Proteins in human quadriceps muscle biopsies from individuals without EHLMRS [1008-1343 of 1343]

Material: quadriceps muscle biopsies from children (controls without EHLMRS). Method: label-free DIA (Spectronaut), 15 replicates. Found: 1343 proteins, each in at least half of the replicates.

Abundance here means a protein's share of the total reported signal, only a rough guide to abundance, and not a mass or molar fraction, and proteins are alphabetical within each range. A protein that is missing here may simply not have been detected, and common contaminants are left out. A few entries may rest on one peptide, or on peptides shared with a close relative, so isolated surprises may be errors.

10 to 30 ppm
Symbol,Name
ABLIM2,Actin-binding LIM protein 2
ACADSB,"Short/branched chain specific acyl-CoA dehydrogenase, mitochondrial"
ACOT9,"Acyl-coenzyme A thioesterase 9, mitochondrial"
AGT,Angiotensinogen
AKR1A1,Aldo-keto reductase family 1 member A1
ALDH3A2,Aldehyde dehydrogenase family 3 member A2
APRT,Adenine phosphoribosyltransferase
ARPC1A,Actin-related protein 2/3 complex subunit 1A
ARPC2,Actin-related protein 2/3 complex subunit 2
ATAD3A,ATPase family AAA domain-containing protein 3A
C4A,Complement C4-A
CAMSAP2,Calmodulin-regulated spectrin-associated protein 2
CAND1,Cullin-associated NEDD8-dissociated protein 1
CAP1,Adenylyl cyclase-associated protein 1
CARM1,Histone-arginine methyltransferase CARM1
CDC37,Hsp90 co-chaperone Cdc37
CES2,Cocaine esterase
CFB,Complement factor B
COPS8,COP9 signalosome complex subunit 8
COQ3,"Ubiquinone biosynthesis O-methyltransferase, mitochondrial"
CPT2,"Carnitine O-palmitoyltransferase 2, mitochondrial"
CRYZ,Quinone oxidoreductase
CUL5,Cullin-5
CYRIB,CYFIP-related Rac1 interactor B
DHRS7B,Dehydrogenase/reductase SDR family member 7B
DNM2,Dynamin-2
DUS2,tRNA-dihydrouridine(20) synthase [NAD(P)+]-like
DYNC1H1,Cytoplasmic dynein 1 heavy chain 1
EIF4G1,Eukaryotic translation initiation factor 4 gamma 1
EIF4H,Eukaryotic translation initiation factor 4H
EIF6,Eukaryotic translation initiation factor 6
EMC3,ER membrane protein complex subunit 3
ENOPH1,Enolase-phosphatase E1
ESYT1,Extended synaptotagmin-1
FAHD1,"Oxaloacetate tautomerase FAHD1, mitochondrial"
FAHD2A,"Oxaloacetate tautomerase FAHD2A, mitochondrial"
FARSB,Phenylalanine--tRNA ligase beta subunit
FECH,"Ferrochelatase, mitochondrial"
FN1,Fibronectin
FN3K,Fructosamine-3-kinase
GABARAPL2,Gamma-aminobutyric acid receptor-associated protein-like 2
GRB2,Growth factor receptor-bound protein 2
GSR,"Glutathione reductase, mitochondrial"
GSS,Glutathione synthetase
HDGF,Hepatoma-derived growth factor
HDHD2,Haloacid dehalogenase-like hydrolase domain-containing protein 2
HINT2,Adenosine 5'-monophosphoramidase HINT2
HNRNPAB,Heterogeneous nuclear ribonucleoprotein A/B
HNRNPH1,Heterogeneous nuclear ribonucleoprotein H
HNRNPH3,Heterogeneous nuclear ribonucleoprotein H3
IDE,Insulin-degrading enzyme
IPO5,Importin-5
JUP,Junction plakoglobin
KARS1,Lysine--tRNA ligase
KCTD12,BTB/POZ domain-containing protein KCTD12
LRRC47,Leucine-rich repeat-containing protein 47
MAPK12,Mitogen-activated protein kinase 12
MAVS,Mitochondrial antiviral-signaling protein
ME1,NADP-dependent malic enzyme
MUSTN1,Musculoskeletal embryonic nuclear protein 1
NDUFA1,NADH dehydrogenase [ubiquinone] 1 alpha subcomplex subunit 1
NDUFA3,NADH dehydrogenase [ubiquinone] 1 alpha subcomplex subunit 3
NEXN,Nexilin
NID2,Nidogen-2
NOL3,Nucleolar protein 3
NUBP1,Cytosolic Fe-S cluster assembly factor NUBP1
PCBP2,Poly(rC)-binding protein 2
PGD,"6-phosphogluconate dehydrogenase, decarboxylating"
PLIN2,Perilipin-2
PPP1R3A,Protein phosphatase 1 regulatory subunit 3A
PPP2R2A,Serine/threonine-protein phosphatase 2A 55 kDa regulatory subunit B alpha isoform
PRR33,Proline-rich protein 33
PSMB7,Proteasome subunit beta type-7
PSMD11,26S proteasome non-ATPase regulatory subunit 11
PSMD2,26S proteasome non-ATPase regulatory subunit 2
PSMD6,26S proteasome non-ATPase regulatory subunit 6
PTGES2,Prostaglandin E synthase 2
QARS1,Glutamine--tRNA ligase
RAB1B,Ras-related protein Rab-1B
RARS1,"Arginine--tRNA ligase, cytoplasmic"
RPL11,Large ribosomal subunit protein uL5
RPL15,Large ribosomal subunit protein eL15
RPN2,Dolichyl-diphosphooligosaccharide--protein glycosyltransferase subunit 2
RPS11,Small ribosomal subunit protein uS17
RPS23,Small ribosomal subunit protein uS12
RPS6KA3,Ribosomal protein S6 kinase alpha-3
SDR39U1,Epimerase family protein SDR39U1
SERPINF1,Pigment epithelium-derived factor
SIRT3,"NAD-dependent protein deacetylase sirtuin-3, mitochondrial"
SPIDR,DNA repair-scaffolding protein
SPTAN1,"Spectrin alpha chain, non-erythrocytic 1"
SPTBN1,"Spectrin beta chain, non-erythrocytic 1"
SSPN,Sarcospan
STAC3,SH3 and cysteine-rich domain-containing protein 3
STUB1,E3 ubiquitin-protein ligase CHIP
TGM2,Protein-glutamine gamma-glutamyltransferase 2
TINAGL1,Tubulointerstitial nephritis antigen-like
TOM1,Target of Myb1 membrane trafficking protein
TRDN,Triadin
TSN,Translin
VPS35,Vacuolar protein sorting-associated protein 35
XRCC6,X-ray repair cross-complementing protein 6

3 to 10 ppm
Gene,Protein
ACAA1,"3-ketoacyl-CoA thiolase, peroxisomal"
ACLY,ATP-citrate synthase
ACSS2,"Acetyl-coenzyme A synthetase, cytoplasmic"
ACTR3,Actin-related protein 3
ADD1,Alpha-adducin
ADRM1,Proteasomal ubiquitin receptor ADRM1
AGMAT,"Guanidino acid hydrolase, mitochondrial"
AHCTF1,Protein ELYS
AHCYL2,Adenosylhomocysteinase 3
AIMP2,Aminoacyl tRNA synthase complex-interacting multifunctional protein 2
AKR7A2,Aflatoxin B1 aldehyde reductase member 2
ANK3,Ankyrin-3
ANXA3,Annexin A3
AP1B1,AP-1 complex subunit beta-1
AP2B1,AP-2 complex subunit beta
APEX1,DNA repair nuclease/redox regulator APEX1
APPL1,DCC-interacting protein 13-alpha
ARHGAP1,Rho GTPase-activating protein 1
ARL8B,ADP-ribosylation factor-like protein 8B
ARPC3,Actin-related protein 2/3 complex subunit 3
B2M,Beta-2-microglobulin
BOLA2,BolA-like protein 2
C8orf82,UPF0598 protein C8orf82
CALD1,Caldesmon
CAMK2D,Calcium/calmodulin-dependent protein kinase type II subunit delta
CAPN2,Calpain-2 catalytic subunit
CAPZA1,F-actin-capping protein subunit alpha-1
CAST,Calpastatin
CAV3,Caveolin-3
CDV3,Protein CDV3 homolog
CIRBP,Cold-inducible RNA-binding protein
CLIC1,Chloride intracellular channel protein 1
CLIP1,CAP-Gly domain-containing linker protein 1
CMPK1,UMP-CMP kinase
CMYA5,Cardiomyopathy-associated protein 5
COL12A1,Collagen alpha-1(XII) chain
COPS2,COP9 signalosome complex subunit 2
COPS3,COP9 signalosome complex subunit 3
COPS4,COP9 signalosome complex subunit 4
COPS6,COP9 signalosome complex subunit 6
COPS7A,COP9 signalosome complex subunit 7a
COPZ1,Coatomer subunit zeta-1
COQ5,"2-methoxy-6-polyprenyl-1,4-benzoquinol methylase, mitochondrial"
CPNE3,Copine-3
CPPED1,Serine/threonine-protein phosphatase CPPED1
CRIP2,Cysteine-rich protein 2
CRK,Adapter molecule crk
CUL4A,Cullin-4A
DCTN2,Dynactin subunit 2
DDX1,ATP-dependent RNA helicase DDX1
DDX20,Probable ATP-dependent RNA helicase DDX20
DDX3X,ATP-dependent RNA helicase DDX3X
DHX9,ATP-dependent RNA helicase A
DIABLO,Diablo IAP-binding mitochondrial protein
DNPEP,Aspartyl aminopeptidase
DNPH1,5-hydroxymethyl-dUMP N-hydrolase
DPP3,Dipeptidyl peptidase 3
DSP,Desmoplakin
DSTN,Destrin
DYNC1I2,Cytoplasmic dynein 1 intermediate chain 2
DYNLL2,"Dynein light chain 2, cytoplasmic"
ECPAS,Proteasome adapter and scaffold protein ECM29
EDF1,Endothelial differentiation-related factor 1
EFEMP1,EGF-containing fibulin-like extracellular matrix protein 1
EGFLAM,Pikachurin
EIF2S2,Eukaryotic translation initiation factor 2 subunit 2
EIF3J,Eukaryotic translation initiation factor 3 subunit J
EIF3L,Eukaryotic translation initiation factor 3 subunit L
EIF4E,Eukaryotic translation initiation factor 4E
EIF4G2,Eukaryotic translation initiation factor 4 gamma 2
EMD,Emerin
EPB41,Protein 4.1
EPRS1,Bifunctional glutamate/proline--tRNA ligase
ERAP1,Endoplasmic reticulum aminopeptidase 1
EWSR1,RNA-binding protein EWS
FARSA,Phenylalanine--tRNA ligase alpha subunit
FASN,Fatty acid synthase
FBLN1,Fibulin-1
FBLN2,Fibulin-2
FLII,Protein flightless-1 homolog
FNTA,Protein farnesyltransferase/geranylgeranyltransferase type-1 subunit alpha
FXR1,RNA-binding protein FXR1
GET3,ATPase GET3
GLIPR2,Golgi-associated plant pathogenesis-related protein 1
GLOD4,Glyoxalase domain-containing protein 4
GMPR,GMP reductase 1
GNAS,Guanine nucleotide-binding protein G(s) subunit alpha isoforms short
GPS1,COP9 signalosome complex subunit 1
GSTT1,Glutathione S-transferase theta-1
H1-10,Histone H1.10
H3-3A,Histone H3.3
HDHD5,Haloacid dehalogenase-like hydrolase domain-containing 5
HLA-A,"HLA class I histocompatibility antigen, A alpha chain"
HMGB2,High mobility group protein B2
HMGN2/HMGN3,Non-histone chromosomal protein HMG-17
HNRNPA1,Heterogeneous nuclear ribonucleoprotein A1
HNRNPL,Heterogeneous nuclear ribonucleoprotein L
HP1BP3,Heterochromatin protein 1-binding protein 3
HSD17B8,(3R)-3-hydroxyacyl-CoA dehydrogenase
IDH3B,"Isocitrate dehydrogenase [NAD] subunit beta, mitochondrial"
IGLV3-16/IGLV3-25/IGLV3-27,Immunoglobulin lambda variable 3-16
ILK,Scaffold protein ILK
IPO7,Importin-7
IQGAP1,Ras GTPase-activating-like protein IQGAP1
ISOC2,Isochorismatase domain-containing protein 2
ITGA7,Integrin alpha-7
LAMA5,Laminin subunit alpha-5
LDHD,"Probable D-lactate dehydrogenase, mitochondrial"
LMNB1,Lamin-B1
LMOD2,Leiomodin-2
LONP1,"Lon protease homolog, mitochondrial"
MARCKS,Myristoylated alanine-rich C-kinase substrate
MAT2A,S-adenosylmethionine synthase isoform type-2
MATR3,Matrin-3
MECR,"Enoyl-[acyl-carrier-protein] reductase, mitochondrial"
MLIP,Muscular LMNA-interacting protein
MPC1,Mitochondrial pyruvate carrier 1
MTARC2,Mitochondrial amidoxime reducing component 2
MTX1,Metaxin-1
MYO1C,Unconventional myosin-Ic
NAP1L1,Nucleosome assembly protein 1-like 1
NAPRT,Nicotinate phosphoribosyltransferase
NME1,Nucleoside diphosphate kinase A
NQO2,Ribosyldihydronicotinamide dehydrogenase [quinone]
NXN,Nucleoredoxin
OCIAD1,OCIA domain-containing protein 1
OXCT1,"Succinyl-CoA:3-ketoacid coenzyme A transferase 1, mitochondrial"
PANK4,4'-phosphopantetheine phosphatase
PDAP1,28 kDa heat- and acid-stable phosphoprotein
PDCD6,Programmed cell death protein 6
PDCD6IP,Programmed cell death 6-interacting protein
PDXK,Pyridoxal kinase
PERM1,PGC-1 and ERR-induced regulator in muscle protein 1
PFDN6,Prefoldin subunit 6
PHGDH,D-3-phosphoglycerate dehydrogenase
PLAA,Phospholipase A-2-activating protein
PLIN1,Perilipin-1
PLS3,Plastin-3
PON1,Serum paraoxonase/arylesterase 1
PPP1R12B,Protein phosphatase 1 regulatory subunit 12B
PPP1R7,Protein phosphatase 1 regulatory subunit 7
PREB,Guanine nucleotide-exchange factor SEC12
PRKAB2,5'-AMP-activated protein kinase subunit beta-2
PRKG1,cGMP-dependent protein kinase 1
PRPS1,Ribose-phosphate pyrophosphokinase 1
PRXL2A,Peroxiredoxin-like 2A
PSMC4,26S proteasome regulatory subunit 6B
PSMD4,26S proteasome non-ATPase regulatory subunit 4
PSMD7,26S proteasome non-ATPase regulatory subunit 7
PSME2,Proteasome activator complex subunit 2
PTBP1,Polypyrimidine tract-binding protein 1
PTPA,Serine/threonine-protein phosphatase 2A activator
PTRH2,"Peptidyl-tRNA hydrolase 2, mitochondrial"
RALA,Ras-related protein Ral-A
REEP5,Receptor expression-enhancing protein 5
RNF170,E3 ubiquitin-protein ligase RNF170
RPL18A,Large ribosomal subunit protein eL20
RPL28,Large ribosomal subunit protein eL28
RPL9,Large ribosomal subunit protein uL6
RPS17,Small ribosomal subunit protein eS17
RPS21,Small ribosomal subunit protein eS21
RPS29,Small ribosomal subunit protein uS14
RTN4IP1,"NAD(P)H oxidoreductase RTN4IP1, mitochondrial"
RTRAF,"RNA transcription, translation and transport factor protein"
SCP2,Sterol carrier protein 2
SCRN2,Secernin-2
SERBP1,SERPINE1 mRNA-binding protein 1
SFPQ,"Splicing factor, proline- and glutamine-rich"
SH3BGRL,Adapter SH3BGRL
SH3GLB1,Endophilin-B1
SLC16A3,Monocarboxylate transporter 4
SLC2A4,"Solute carrier family 2, facilitated glucose transporter member 4"
SLC37A4,Glucose-6-phosphate exchanger SLC37A4
SLC41A3,Solute carrier family 41 member 3
STRAP,Serine-threonine kinase receptor-associated protein
SUN1,SUN domain-containing protein 1
TARS1,"Threonine--tRNA ligase 1, cytoplasmic"
TIMM50,Mitochondrial import inner membrane translocase subunit TIM50
TMEM126A,Transmembrane protein 126A
TMEM43,Transmembrane protein 43
TMSB4X,Thymosin beta-4
TOMM70,Mitochondrial import receptor subunit TOM70
TPM4,Tropomyosin alpha-4 chain
TPP1,Tripeptidyl-peptidase 1
TPP2,Tripeptidyl-peptidase 2
TPPP3,Tubulin polymerization-promoting protein family member 3
TRIP10,Cdc42-interacting protein 4
TXNDC5,Thioredoxin domain-containing protein 5
UBAC1,Ubiquitin-associated domain-containing protein 1
UBXN1,UBX domain-containing protein 1
UCHL3,Ubiquitin carboxyl-terminal hydrolase isozyme L3
USO1,General vesicular transport factor p115
VAT1,Synaptic vesicle membrane protein VAT-1 homolog
VPS26A,Vacuolar protein sorting-associated protein 26A
VWF,von Willebrand factor
XPNPEP1,Xaa-Pro aminopeptidase 1
XPO1,Exportin-1
XRCC5,X-ray repair cross-complementing protein 5
YARS1,"Tyrosine--tRNA ligase, cytoplasmic"

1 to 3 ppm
Gene name,Protein
ABHD16A,Phosphatidylserine lipase ABHD16A
ADIPOQ,Adiponectin
ALPK3,Alpha-protein kinase 3
AQP1,Aquaporin-1
ARCN1,Coatomer subunit delta
ARMT1,Damage-control phosphatase ARMT1
BASP1,Brain acid soluble protein 1
CACYBP,Calcyclin-binding protein
CHMP4B,Charged multivesicular body protein 4b
CSNK2A1/CSNK2A3,Casein kinase II subunit alpha
DENR,Density-regulated protein
EHD1,EH domain-containing protein 1
FAM210B,"Protein FAM210B, mitochondrial"
HBS1L,HBS1-like protein
HUWE1,E3 ubiquitin-protein ligase HUWE1
LTF,Lactotransferrin
LUC7L2,Putative RNA-binding protein Luc7-like 2
METAP2,Methionine aminopeptidase 2
MGLL,Monoglyceride lipase
MT-CO3,Cytochrome c oxidase subunit 3
MYO18A,Unconventional myosin-XVIIIa
PURB,Transcriptional regulator protein Pur-beta
SARNP,SAP domain-containing ribonucleoprotein
SDCBP,Syntenin-1
SEPTIN11,Septin-11
SLIRP,"SRA stem-loop-interacting RNA-binding protein, mitochondrial"
STYXL2,Serine/threonine/tyrosine-interacting-like protein 2
SUN2,SUN domain-containing protein 2
SYNJ2BP,Synaptojanin-2-binding protein
TMX2,Thioredoxin-related transmembrane protein 2
TPD52L2,Tumor protein D54
TXNRD1,"Thioredoxin reductase 1, cytoplasmic"
UBAP2L,Ubiquitin-associated protein 2-like

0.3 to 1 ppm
Symbol,Protein name
METTL26,Methyltransferase-like 26
PSIP1,PC4 and SFRS1-interacting protein